NUP54 Nuclear pore complex protein NUP54, Arabidopsis thaliana [Q8GYF7]

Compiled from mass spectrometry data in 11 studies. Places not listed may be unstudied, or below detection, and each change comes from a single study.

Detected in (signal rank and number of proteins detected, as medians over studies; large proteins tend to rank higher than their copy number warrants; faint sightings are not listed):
  whole plant [#2500 of 10000 (1 study)]
  cell suspension culture [#2900 of 4800 (1 study)]
  seedling [#3400 of 6100 (4 studies, 2700 to 4200)]
  seed [#4200 of 7800 (1 study)]
  root [#4200 of 7600 (3 studies, 3800 to 4800)]

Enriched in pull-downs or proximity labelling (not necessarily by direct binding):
  PNET1-TurboID pull-down vs wild type — streptavidin pull-downs of biotinylated proteins from 4-day-old Arabidopsis thaliana seedlings — quantified only in PNET1-TurboID (n=2)